Arabidopsis thaliana RPS5A Small ribosomal subunit protein uS7z

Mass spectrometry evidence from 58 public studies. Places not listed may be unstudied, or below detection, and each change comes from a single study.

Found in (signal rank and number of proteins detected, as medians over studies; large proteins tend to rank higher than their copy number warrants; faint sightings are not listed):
• embryo [rank 29 of 1900 (1 study)]
• dry seed [rank 120 of 2800 (1 study)]
• shoot [rank 180 of 6000 (3 studies, 160 to 520)]
• seedling (Arabidopsis thaliana with Actinacidiphila bryophytorum) [rank 120 of 2400 (1 study)]
• seedling (Arabidopsis thaliana with Actinacidiphila cocklensis) [rank 140 of 2400 (1 study)]
• cultured cells [rank 160 of 3100 (2 studies, 52 to 270)]
• root [rank 280 of 7100 (4 studies, 85 to 420)]
• mature pollen [rank 200 of 3700 (1 study)]
• seed [rank 250 of 4600 (2 studies, 230 to 280)]
• rosette [rank 220 of 3100 (4 studies, 36 to 310)]
• seedling [rank 240 of 3100 (13 studies, middle half 150 to 560)]
• whole plant [rank 460 of 4600 (5 studies, 190 to 1500)]
• leaf [rank 480 of 2500 (11 studies, middle half 350 to 720)]
• leaf epidermis (Arabidopsis thaliana with Fusarium graminearum) [rank 800 of 3600 (1 study)]
• leaf epidermis [rank 930 of 3700 (1 study)]

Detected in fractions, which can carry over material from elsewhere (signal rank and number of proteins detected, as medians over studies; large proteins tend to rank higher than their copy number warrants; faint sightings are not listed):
• leaf, membranes [rank 37 of 2600 (1 study)]
• cell suspension culture, soluble fraction [rank 57 of 6000 (1 study)]
• inflorescence, nuclei-enriched extract [rank 80 of 3200 (1 study)]
• seed, monosomes [rank 120 of 6300 (1 study)]
• root, plasma membrane [rank 130 of 4800 (1 study)]
• leaf, thylakoid membranes [rank 190 of 2000 (1 study)]
• seed, polysomes [rank 380 of 5300 (1 study)]
• chloroplasts [rank 390 of 3700 (1 study)]
• leaf nuclei, nuclear extract [rank 310 of 1600 (1 study)]
• leaf, cell wall [rank 460 of 2300 (1 study)]

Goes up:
• seeds of Arabidopsis thaliana accession Col-0; imbibed (48 h) vs freshly harvested seeds, polysomal fraction: 21x (n=3)
• 12-day-old Arabidopsis thaliana seedlings; snap33-1 mutant vs wild type: 6.8x (n=3)

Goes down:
• seeds of Arabidopsis thaliana Col-0; 72 h vs 48 h after imbibition: 1.8x (n=3)
• seeds of Arabidopsis thaliana accession Cvi-0 vs seeds of Arabidopsis thaliana accession Col-0; Cvi-0 vs Col-0, imbibed seeds, monosomal fraction: 4.1x (n=3)
• seeds of Arabidopsis thaliana accession Cvi-0 vs seeds of Arabidopsis thaliana accession Col-0; Cvi-0 vs Col-0, imbibed seeds, polysomal fraction: 2.7x (n=3)
• Arabidopsis thaliana plants; nitrogen starvation vs control with nitrogen, in atg5 knockout: 1.6x (n=4)
• Arabidopsis thaliana plants; nitrogen starvation vs control with nitrogen, in atg7 knockout: 1.7x (n=4)
• Arabidopsis thaliana plants; nitrogen starvation vs control with nitrogen, in atg8 nine-gene mutant: 1.5x (n=4)

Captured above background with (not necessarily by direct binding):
• oligo(dT) RNA interactome capture pull-downs from leaves of mature Arabidopsis thaliana Col-0 plants; UV crosslinked vs non-crosslinked oligo(dT) capture: 390x (n=4)
• anti-GFP pull-downs from 4-day-old Arabidopsis thaliana seedlings; TPLATE-GFP pull-down vs Col-0 control: 4x (n=3)

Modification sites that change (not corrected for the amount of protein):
• K20 ubiquitination (K-ε-GG) (Q9ZUT9): 10-day-old Arabidopsis thaliana seedlings; dexamethasone (10 µM, 6 h, VND7 induction) vs mock, in VND7-VP16-GR line: quantified only in VND7 mock (n=4)